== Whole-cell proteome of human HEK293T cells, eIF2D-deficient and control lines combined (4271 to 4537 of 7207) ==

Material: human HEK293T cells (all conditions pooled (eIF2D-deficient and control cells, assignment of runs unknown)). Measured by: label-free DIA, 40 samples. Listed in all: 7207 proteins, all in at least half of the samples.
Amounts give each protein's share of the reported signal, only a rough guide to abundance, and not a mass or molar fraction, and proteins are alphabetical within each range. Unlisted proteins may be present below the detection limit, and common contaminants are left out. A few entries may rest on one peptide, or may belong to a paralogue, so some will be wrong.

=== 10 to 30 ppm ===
* AAMP
* ABCA3
* ABCB6
* ABCC4
* ABCF3
* ABHD11
* ABHD12
* ABLIM1
* ACSS1
* ACY1
* AGA
* AGMAT
* ALG1
* ALG8
* ALKBH3
* AMBRA1
* ANKRD28
* AP1S2
* AP5S1
* APLP2
* ARFGEF2/ARFGEF1
* ARL6
* ARMC10
* AS3MT
* ASB6
* ASPM
* ASS1
* ATP2B4
* AURKA
* B3GALT6
* BABAM1
* BARGIN/SH3BP1
* BCAP29
* BCKDK
* BMP8B/BMP8A
* BNIP2
* BSCL2
* C1orf122
* CARMIL2
* CBX6
* CC2D1B
* CCDC59
* CD276
* CDC25C
* CDCA7
* CENPC
* CEP43
* CHD9/CHD7
* CHMP3
* CHPT1
* CIAO2B
* CKS1B
* CLASRP
* CLK3
* CNNM4/CNNM2
* COG5
* COL4A2
* COMMD10
* COMMD3
* COPS7B
* COQ9
* CPLX1
* CWC22
* DDHD2
* DECR2
* DFFB
* DHX34
* DHX35
* DIP2B
* DIPK1B
* DMAC2L
* DNAJC1
* DNAJC18
* DNAJC21
* DYNC2LI1
* E2F4
* EBF3
* EDEM3
* EEFSEC
* EHHADH
* EIF2AK4
* ELL
* ERMP1
* EVI5
* EXOG
* FAM20B
* FAM76A
* FAM83D
* FAM91A1
* FCHO2
* GALE
* GALNS
* GDE1
* GNAQ
* GOLGA5
* GOLIM4
* GOLPH3L
* GORASP2
* GPR180
* GTF2H1
* HAUS6
* HAUS8
* HERC2
* HERC4
* IFIT5
* INTS2
* ITPA
* JADE3
* JUN
* KAT8
* KDM4A
* KLHDC4
* KNOP1
* L1RE1
* LACTB
* LANCL2
* LDAH
* LENG1
* LENG8
* LSM1
* MALT1
* MAP7D2
* MAPKAPK2/MAPKAPK3
* MBD2
* MCM3AP
* MED1
* METTL5
* METTL9
* MGAT2
* MIA2
* MICALL1
* MICOS13
* MIER1
* MIS18BP1
* MMADHC
* MOXD1
* MRPS24
* MRS2
* MSMO1
* MTFR1
* MYO18A
* NAF1
* NCOR1
* NCOR2
* NDRG2
* NDUFAF5
* NDUFB7
* NEMP1
* NEU1
* NFRKB
* NIT1
* NKIRAS2
* NKTR
* NOTCH2
* NQO2
* NR2F2
* NSMCE4A
* NUFIP1
* OMA1
* ORC6
* OTUD4
* OTUD7B
* OXNAD1
* PANK3
* PBX1
* PDP2
* PIBF1
* PIP4K2C
* PLCH1
* PMS1
* PNKP
* PODXL
* POGLUT1
* POLE2
* POMK
* PPFIBP1
* PPP2R2D
* PPP4R2
* PRKD2
* PRKD3/PRKD1
* PRMT7
* PROSER1
* PTPN2
* PUDP
* R3HCC1L
* R3HDM1
* RAB12
* RAB39A
* RABEPK
* RAVER2
* RBM24/RBM38
* RDH13
* REPIN1
* RFX1
* RHOG
* RINT1
* RNASET2
* RNF181
* RNF5
* RPAP2
* RUFY2
* SAP130
* SCAMP2
* SCFD2
* SCRN1
* SDE2
* SERPINB1
* SETDB1
* SH3PXD2B
* SIGMAR1
* SLC25A21
* SLC39A1
* SLC7A2
* SMAD5
* SNX18
* SPOP
* SPTY2D1
* SSX2IP
* STAM2
* STAMBP
* STRIP1
* STRN4
* SUGCT
* TACC1
* TADA2B
* TEDC1
* TENT4B
* TGS1
* TIMM21
* TLK2
* TM2D3
* TMEM126B
* TMEM161A
* TMEM177
* TMEM179B
* TMF1
* TMLHE
* TNIK
* TONSL
* TOPBP1
* TOR1B
* TOR2A
* TRAPPC11
* TRIM65
* TSEN2
* TSPAN6
* TTC21A
* TTI2
* UBALD1
* UBE2G2
* UFSP2
* UQCC5
* URGCP
* USE1
* USF1/USF2
* USF2
* VPS18
* VPS50
* WDR45
* WDR54
* ZDHHC6
* ZFHX3/ZFHX4
* ZMYM1
* ZMYM2
* ZNF318
* ZNF830
* ZNG1B/ZNG1A